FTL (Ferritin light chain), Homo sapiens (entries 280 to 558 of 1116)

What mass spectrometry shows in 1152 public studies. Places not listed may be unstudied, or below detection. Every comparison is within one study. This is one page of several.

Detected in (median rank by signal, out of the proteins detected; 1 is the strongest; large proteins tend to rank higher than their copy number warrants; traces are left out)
• gingival fibroblasts (Homo sapiens with Human alphaherpesvirus 1) | no. 1100 of 5200 (1 study)
• Hs68 cells | no. 520 of 1200 (1 study)
• alveolar type 2 epithelial cells | no. 780 of 2600 (1 study)
• intestinal organoid monolayers (Homo sapiens with microbial community) | no. 1200 of 6300 (1 study)
• proximal tubular epithelial cells | no. 1200 of 6400 (1 study)
• type 2 skeletal muscle fibers | no. 690 of 1900 (1 study)
• astrocytes (Homo sapiens with Human immunodeficiency virus 1 with Severe acute respiratory syndrome coronavirus 2) | no. 1200 of 5600 (1 study)
• RC-K8 cells | no. 1400 of 7800 (1 study)
• endometrial stromal cells | no. 570 of 1300 (1 study)
• activated CD4+ T cells | no. 940 of 3400 (1 study)
• MM.1S cells | no. 1300 of 6800 (5 studies, 340 to 4900)
• Tig120 fibroblasts | no. 940 of 3500 (1 study)
• middle temporal gyrus | no. 920 of 3200 (1 study)
• mammary gland | no. 500 of 950 (1 study)
• heart left ventricle | no. 1300 of 6800 (2 studies, 1200 to 1400)
• intermediate monocytes | no. 1000 of 4100 (1 study)
• left atrial appendage | no. 760 of 2200 (1 study)
• ileum | no. 980 of 3500 (1 study)
• BT-549 cells | no. 1300 of 5900 (4 studies, 330 to 2000)
• bone marrow leukemic blasts | no. 770 of 2200 (1 study)
• type 1 skeletal muscle fibers | no. 720 of 1900 (1 study)
• HPNE cells | no. 1200 of 4900 (1 study)
• foreskin fibroblasts | no. 910 of 3000 (3 studies, 500 to 2400)
• tumor | no. 1300 of 6200 (1 study)
• kidney cortex | no. 1100 of 4600 (2 studies, 330 to 2000)
• A549 cells (Homo sapiens with Influenza A virus) | no. 1400 of 7100 (4 studies, 990 to 3800)
• Huh7 cells | no. 1400 of 6900 (11 studies, middle half 820 to 2700)
• endothelial colony forming cells | no. 1600 of 8300 (1 study)
• glioma stem cells | no. 1600 of 8500 (2 studies, 680 to 2500)
• retina | no. 1100 of 4100 (2 studies, 910 to 1300)
• Patu-T cells | no. 910 of 2800 (1 study)
• gastric tumor tissue | no. 680 of 1500 (1 study)
• urothelial tumor cells | no. 1100 of 3700 (1 study)
• infrarenal aorta | no. 850 of 2300 (1 study)
• liver microtissues | no. 640 of 1300 (1 study)
• T cells | no. 1100 of 4100 (4 studies, 810 to 2400)
• wound fluid | no. 490 of 750 (1 study)
• H4 neuroglioma cells | no. 1000 of 3500 (1 study)
• mesenchymal stem cells | no. 1000 of 3300 (3 studies, 980 to 4100)
• prostate cancer organoids | no. 1500 of 7100 (1 study)
• pancreatic ductal adenocarcinoma xenograft (Homo sapiens with Mus musculus) | no. 960 of 2800 (1 study)
• urine | no. 760 of 1700 (6 studies, 270 to 1500)
• kidney tubular epithelial cells | no. 1700 of 9200 (1 study)
• A431 cells | no. 1400 of 6200 (2 studies, 1400 to 1500)
• mature monocyte-derived dendritic cells (Homo sapiens with human herpesvirus 2) | no. 1100 of 3800 (1 study)
• 2102Ep cells | no. 1000 of 3200 (1 study)
• exocrine pancreas | no. 1400 of 5800 (2 studies, 1300 to 1500)
• myotubes | no. 850 of 2100 (1 study)
• HL-60 cells | no. 1100 of 3800 (3 studies, 930 to 1300)
• Burkitt lymphoma tumor | no. 1300 of 4900 (1 study)
• cerebral organoids | no. 1500 of 6100 (7 studies, 180 to 2900)
• imBMEP-A cells | no. 1100 of 3500 (1 study)
• soleus muscle | no. 1300 of 4700 (2 studies, 910 to 1700)
• Huh7 cells (Homo sapiens with SARS coronavirus) | no. 1500 of 6500 (1 study)
• breast lobules | no. 570 of 900 (1 study)
• pancreatic neuroendocrine neoplasm | no. 1600 of 7000 (1 study)
• OCI-AML5 cells | no. 1500 of 5900 (1 study)
• HepaRG cells | no. 860 of 2000 (2 studies, 500 to 1200)
• SK-N-BE(2) cells | no. 1600 of 6800 (2 studies, 1500 to 1700)
• C3A cells | no. 1100 of 3400 (1 study)
• HFFF2 cells | no. 1600 of 6700 (1 study)
• TEX cells | no. 1600 of 6800 (1 study)
• CD8+ T cell clones | no. 1000 of 2800 (1 study)
• iPSC-derived midbrain progenitor cells | no. 1600 of 6700 (1 study)
• K562 cells | no. 1500 of 6000 (14 studies, middle half 910 to 2700)
• gastric tumor tissue immune cells | no. 790 of 1600 (1 study)
• induced pluripotent stem cells | no. 1700 of 7700 (15 studies, middle half 1100 to 2200)
• PNT1A cells | no. 1400 of 5300 (1 study)
• patient-derived glioblastoma cells | no. 1300 of 4100 (1 study)
• MIA PaCa-2 cells | no. 1500 of 6100 (9 studies, middle half 830 to 1700)
• bronchial epithelial cells | no. 1500 of 5500 (1 study)
• heart | no. 1200 of 3500 (4 studies, 760 to 1700)
• monocyte-derived dendritic cells | no. 920 of 2100 (1 study)
• NCI-H838 cells | no. 1100 of 3100 (1 study)
• HepG2 cells | no. 1600 of 6700 (14 studies, middle half 810 to 2300)
• A549-ACE2 cells (Homo sapiens with Severe acute respiratory syndrome coronavirus 2) | no. 1600 of 6000 (2 studies, 650 to 2500)
• brain microvascular endothelial cells | no. 1400 of 5100 (4 studies, 850 to 3800)
• cancer-associated fibroblasts | no. 1700 of 6700 (2 studies, 990 to 2300)
• colorectal adenoma | no. 1500 of 5200 (2 studies, 970 to 2000)
• AML cells | no. 1500 of 5700 (3 studies, 300 to 3700)
• fibroblasts | no. 1600 of 5700 (6 studies, 640 to 4600)
• feces (microbial community with Homo sapiens) | no. 1100 of 3000 (1 study)
• skeletal muscle | no. 1000 of 2400 (11 studies, middle half 710 to 1300)
• paraganglioma | no. 1200 of 3500 (1 study)
• T-REx-293 cells | no. 2000 of 8900 (1 study)
• aortic valve | no. 1300 of 3800 (1 study)
• KG-1a cells | no. 1600 of 6000 (1 study)
• PANC-1 and stellate cell co-culture | no. 980 of 2200 (1 study)
• chronic lymphocytic leukemia cells | no. 1300 of 3600 (2 studies, 760 to 1800)
• H1792 cells | no. 1100 of 2900 (1 study)
• skin fibroblasts | no. 1400 of 4400 (7 studies, 240 to 2100)
• HK-2 cells (Homo sapiens with Severe acute respiratory syndrome coronavirus 2) | no. 1400 of 4300 (1 study)
• RKO cells | no. 1700 of 6500 (6 studies, 970 to 2900)
• CD4+ CAR-T cells | no. 1500 of 5100 (1 study)
• MV4-11 cells | no. 1700 of 6000 (5 studies, 270 to 2400)
• Mono-Mac-6 cells | no. 1700 of 6000 (1 study)
• mature monocyte-derived dendritic cells (Homo sapiens with human herpesvirus 1) | no. 1300 of 3800 (1 study)
• temporal artery | no. 1400 of 4200 (1 study)
• gingival crevicular fluid (Homo sapiens with microbial community) | no. 1100 of 2500 (1 study)
• Hs 578T cells | no. 1700 of 5600 (2 studies, 640 to 2700)
• MOLT-4 cells | no. 1700 of 6100 (1 study)
• cortical organoids | no. 1400 of 4100 (4 studies, 570 to 2000)
• OPM-2 cells | no. 2000 of 8100 (1 study)
• muscle-tendon tissue | no. 1200 of 3000 (1 study)
• neural progenitor cells | no. 1900 of 7300 (3 studies, 1200 to 4100)
• colon mucosa | no. 1500 of 4600 (2 studies, 990 to 2000)
• iPSC-derived cardiomyocyte differentiation culture | no. 1500 of 4400 (1 study)
• LUHMES cells | no. 1500 of 4700 (2 studies, 930 to 2200)
• nasal mucosa | no. 1400 of 4000 (1 study)
• peripheral blood mononuclear cells | no. 1800 of 6100 (4 studies, 300 to 2800)
• COR-L24 cells | no. 2100 of 8500 (1 study)
• A549-ACE2 cells | no. 1800 of 6000 (2 studies, 740 to 2800)
• bone marrow stromal cells | no. 1200 of 2800 (2 studies, 690 to 1700)
• NCI-H929 cells | no. 2100 of 8500 (1 study)
• hTERT-BJ-5ta fibroblasts | no. 1100 of 2300 (1 study)
• MOLM-13 cells | no. 1600 of 4800 (4 studies, 1200 to 3000)
• prostate | no. 1200 of 2500 (3 studies, 110 to 1700)
• bronchial epithelial cells (Homo sapiens with Severe acute respiratory syndrome-related coronavirus) | no. 1700 of 5400 (1 study)
• kidney organoids | no. 1500 of 3800 (2 studies, 650 to 2300)
• U-87 MG cells | no. 1700 of 5200 (4 studies, 1500 to 1900)
• Huh7 cells (Homo sapiens with MERS coronavirus) | no. 2000 of 6900 (1 study)
• skeletal muscle fibers | no. 1100 of 2300 (6 studies, 980 to 1400)
• esophageal epithelium | no. 1200 of 2500 (1 study)
• HPAF-II cells | no. 1100 of 1900 (1 study)
• regulatory T cells | no. 1300 of 3100 (1 study)
• urothelial tumoroids | no. 1500 of 3800 (1 study)
• occipital artery | no. 1600 of 4200 (1 study)
• endothelial cells | no. 1600 of 4300 (1 study)
• LNCaP cells | no. 2000 of 6400 (2 studies, 1600 to 2300)
• RPE1 cells | no. 1600 of 4200 (2 studies, 540 to 2700)
• A549 cells (Homo sapiens with Severe acute respiratory syndrome coronavirus 2) | no. 1500 of 3600 (3 studies, 780 to 2500)
• A549 cells | no. 2000 of 6300 (24 studies, middle half 1500 to 2800)
• AC16 cells | no. 2000 of 6500 (2 studies, 530 to 3500)
• PeTa cells | no. 1500 of 3700 (1 study)
• SW480 cells | no. 2100 of 7200 (6 studies, 1100 to 4900)
• BE(2)-C cells | no. 2200 of 7400 (1 study)
• NB4 cells | no. 1800 of 4900 (2 studies, 990 to 2500)
• Huh-7 Lunet cells | no. 1300 of 2700 (1 study)
• Huh7 cells (Homo sapiens with Severe acute respiratory syndrome coronavirus 2) | no. 2200 of 7600 (1 study)
• honeycomb cyst airway | no. 1500 of 3500 (1 study)
• iPSC-derived endothelial cells | no. 2100 of 6700 (1 study)
• iPSC-derived podocytes | no. 1500 of 3400 (1 study)
• Huh1 cells | no. 2000 of 5900 (2 studies, 1900 to 2000)
• JHOC-5 cells | no. 2100 of 6900 (2 studies, 1200 to 3100)
• induced neurons | no. 2200 of 7000 (4 studies, 1000 to 4000)
• PL-21 cells | no. 2000 of 5700 (1 study)
• WaGa cells (Homo sapiens with Merkel cell polyomavirus) | no. 1700 of 4200 (1 study)
• WM-266-4 cells | no. 1300 of 2500 (1 study)
• pancreatic duct-like organoids | no. 1700 of 4200 (1 study)
• iPSC-derived cardiomyocytes | no. 2200 of 6500 (3 studies, 930 to 2600)
• OCI-AML3 cells | no. 1800 of 4300 (3 studies, 620 to 2800)
• RCC4 cells | no. 2100 of 6300 (1 study)
• Ramos cells | no. 2000 of 5400 (4 studies, 940 to 3000)
• MDA-MB-231 cells | no. 1900 of 5100 (23 studies, middle half 1100 to 2300)
• bronchial epithelial cells (Homo sapiens with Severe acute respiratory syndrome coronavirus 2) | no. 2000 of 5400 (1 study)
• epidermis of skin equivalent | no. 1600 of 3700 (1 study)
• bone marrow stromal stem cells | no. 1600 of 3700 (1 study)
• telencephalic organoids | no. 2100 of 5900 (1 study)
• giant cell tumor of bone cells | no. 2300 of 7000 (1 study)
• ML-2 cells | no. 2100 of 5800 (1 study)
• THP-1 cells | no. 1900 of 5000 (12 studies, middle half 1300 to 2300)
• MM6 cells | no. 2100 of 5900 (1 study)
• GSC456 glioblastoma stem cells | no. 2300 of 7000 (1 study)
• SK-N-SH cells (Homo sapiens with Severe acute respiratory syndrome coronavirus 2) | no. 1900 of 4600 (1 study)
• kidney endothelial cells | no. 2500 of 8500 (1 study)
• H226 cells | no. 1500 of 3100 (1 study)
• left ventricle | no. 1900 of 4700 (4 studies, 550 to 3800)
• internal thoracic artery endothelial cells | no. 1500 of 3000 (1 study)
• brain organoids (Homo sapiens with Oropouche virus) | no. 2000 of 5200 (1 study)
• patient-derived tumoroids | no. 2300 of 6600 (1 study)
• CD4+ T cells | no. 2400 of 7700 (3 studies, 1300 to 3300)
• jejunal enterocytes | no. 2200 of 6200 (1 study)
• mature monocyte-derived dendritic cells | no. 1700 of 3800 (1 study)
• olfactory neuroepithelial cells | no. 1500 of 2900 (1 study)
• THP-1 macrophages | no. 1800 of 3900 (8 studies, middle half 360 to 2500)
• C1R cells | no. 1300 of 2200 (1 study)
• A673 cells | no. 2300 of 6300 (1 study)
• HBLAK cells | no. 1400 of 2400 (1 study)
• colon organoids | no. 2100 of 5400 (2 studies, 1700 to 2500)
• U937 cells | no. 2100 of 5400 (4 studies, 1400 to 2300)
• CHLA-266 cells | no. 1500 of 2700 (1 study)
• monocyte-derived mature dendritic cells (Homo sapiens with Human alphaherpesvirus 2) | no. 1800 of 3900 (1 study)
• MCF7 cells | no. 2500 of 7800 (7 studies, 1900 to 4600)
• SNU-387 cells | no. 2300 of 6300 (2 studies, 1900 to 2600)
• T-ALL cells | no. 2500 of 7500 (1 study)
• sperm | no. 2000 of 5000 (3 studies, 340 to 3400)
• pancreatic cancer cell lines | no. 1700 of 3500 (1 study)
• podocytes | no. 1400 of 2400 (1 study)
• Ewing sarcoma xenograft tumors (Homo sapiens with Mus musculus) | no. 2200 of 5600 (1 study)
• HCT116 cells | no. 2400 of 6600 (12 studies, middle half 2000 to 3600)
• Caki-2 cells | no. 1700 of 3300 (1 study)
• monocyte-derived mature dendritic cells (Homo sapiens with Human alphaherpesvirus 1) | no. 1800 of 3900 (1 study)
• left atrium | no. 2100 of 5300 (1 study)
• LM3 cells | no. 2200 of 5300 (1 study)
• PLB-985 cells | no. 2300 of 5900 (1 study)
• lung endothelial cells | no. 2800 of 8500 (1 study)
• SKM-1 cells | no. 2300 of 6000 (1 study)
• skin-derived mast cells | no. 1900 of 4100 (1 study)
• embryonic stem cells | no. 2600 of 7100 (6 studies, 1300 to 3200)
• naive pluripotent stem cells | no. 2000 of 4300 (1 study)
• osteosarcoma cells | no. 2600 of 7100 (1 study)
• CD3+ T cells | no. 1700 of 3100 (1 study)
• pluripotent stem cell-derived neurons | no. 2000 of 4100 (1 study)
• lung microvascular endothelial cells | no. 2100 of 4600 (1 study)
• A375R cells | no. 2300 of 5600 (1 study)
• OV231 cells | no. 2700 of 7200 (1 study)
• small airway | no. 1600 of 2600 (1 study)
• trophectoderm stem cells | no. 1700 of 3000 (1 study)
• right atrium | no. 2300 of 5200 (2 studies, 1900 to 2600)
• granulosa cells | no. 2200 of 4600 (3 studies, 1100 to 3100)
• aortic endothelial cells | no. 2500 of 6100 (2 studies, 410 to 4600)
• cardiac endothelial cells | no. 2900 of 8400 (1 study)
• VCaP cells | no. 2500 of 6300 (2 studies, 2100 to 3000)
• differentiated neural progenitor cells | no. 2500 of 5900 (1 study)
• OECM-1 cells | no. 2600 of 6700 (1 study)
• SIG-M5 cells | no. 2500 of 5800 (1 study)
• monocyte-derived mature dendritic cells | no. 2000 of 3900 (1 study)
• A-498 cells | no. 1900 of 3300 (1 study)
• HFFF-TERT fibroblasts (Homo sapiens with Human betaherpesvirus 5) | no. 2600 of 6200 (1 study)
• HUVEC | no. 2600 of 6300 (6 studies, 630 to 5400)
• GAMG cells | no. 2700 of 7000 (2 studies, 2500 to 2900)
• hCMEC/D3 cells | no. 2400 of 5500 (2 studies, 880 to 4000)
• EA.hy926 cells | no. 2900 of 7900 (2 studies, 2800 to 3000)
• myoblasts | no. 1700 of 2700 (2 studies, 1100 to 2200)
• myoblasts (Homo sapiens with Zika virus) | no. 1900 of 3300 (1 study)
• luminal progenitor cells | no. 2500 of 5800 (1 study)
• HPDE cells | no. 1700 of 2500 (1 study)
• T24 cells | no. 2200 of 4400 (4 studies, 1500 to 4900)
• U2OS cells | no. 2900 of 7500 (6 studies, 1300 to 4100)
• NCI-H1975 cells | no. 3000 of 7900 (1 study)
• coronary artery endothelial cells | no. 2100 of 3900 (2 studies, 1100 to 3200)
• OE19 cells | no. 1900 of 3200 (1 study)
• HCCLM3 cells | no. 2600 of 5800 (1 study)
• H441 cells | no. 3000 of 7700 (2 studies, 1900 to 4100)
• umbilical vein endothelial cells | no. 2600 of 5600 (4 studies, 1700 to 3400)
• HEK293T cells | no. 2700 of 6000 (18 studies, middle half 2300 to 3400)
• iPSC-derived cardioids | no. 2400 of 4600 (1 study)
• TIG-3 cells | no. 2900 of 6700 (1 study)
• A549 cells (Homo sapiens with Human adenovirus C serotype 5) | no. 2600 of 5600 (1 study)
• parietal cortex | no. 2100 of 3700 (1 study)
• OVCAR-8 cells | no. 2800 of 6300 (2 studies, 2600 to 3000)
• LGG275 astrocytoma cells | no. 2600 of 5300 (1 study)
• thoracic aorta | no. 2900 of 6800 (1 study)
• Caki-1 cells | no. 2100 of 3400 (1 study)
• A375 cells | no. 2700 of 5900 (6 studies, 1900 to 5400)
• brain endothelial cells | no. 3300 of 8500 (1 study)
• Panc-1 cells | no. 2800 of 6200 (4 studies, 720 to 3800)
• H1299 cells | no. 3100 of 7500 (2 studies, 3000 to 3200)
• fibroblasts (Homo sapiens with Human betaherpesvirus 5) | no. 3000 of 6900 (1 study)
• U251 cells | no. 2700 of 5400 (3 studies, 790 to 3000)
• BEAS-2B cells | no. 2600 of 5100 (2 studies, 1100 to 4100)
• CuFi-5 cells | no. 2200 of 3700 (1 study)
• OCI-Ly1 cells | no. 3200 of 7900 (1 study)
• SU.86.86 cells | no. 3300 of 7900 (1 study)
• ovarian clear cell carcinoma cells | no. 2900 of 6100 (1 study)
• CHME3 cells | no. 2300 of 3800 (1 study)
• Merkel cell carcinoma xenograft tumor (Homo sapiens with Mus musculus) | no. 3800 of 11000 (1 study)
• HEK293T cells (Homo sapiens with Severe acute respiratory syndrome coronavirus 2) | no. 2700 of 5200 (1 study)
• gastric cancer cell lines | no. 3200 of 7500 (1 study)
• 22Rv1 cells | no. 2700 of 5200 (5 studies, 1900 to 4700)
• T47D cells | no. 2600 of 4800 (1 study)
• KMS-34 cells | no. 2600 of 4700 (1 study)
• mammary epithelial and breast cancer cell lines | no. 2500 of 4300 (1 study)
• AMO-1 cells | no. 2700 of 5300 (1 study)
• Kasumi-1 cells | no. 2700 of 5000 (2 studies)
• H460 cells | no. 3100 of 6500 (1 study)
• BJ-5ta cells | no. 3100 of 6400 (1 study)
• iPSC-derived neurons | no. 3200 of 6900 (5 studies, 980 to 5600)
• UPMM3 cells | no. 2200 of 3200 (1 study)
• MEG-01 cells | no. 3300 of 7300 (2 studies, 2600 to 4000)
• iPSC-derived dopaminergic neurons | no. 3600 of 8800 (1 study)
• 1321N1 cells | no. 4000 of 11000 (1 study)
• N/TERT-1 keratinocytes | no. 3200 of 6900 (1 study)
• SW1463 cells | no. 3600 of 8600 (1 study)
• iPSC-derived retinal pigment epithelium | no. 3400 of 7600 (1 study)
• iPSC-derived cardiac cells | no. 3300 of 6800 (1 study)
• testis | no. 3000 of 5700 (1 study)
• SD-1 cells | no. 3000 of 5700 (1 study)
• DKFZ-BT66 cells | no. 3000 of 5700 (1 study)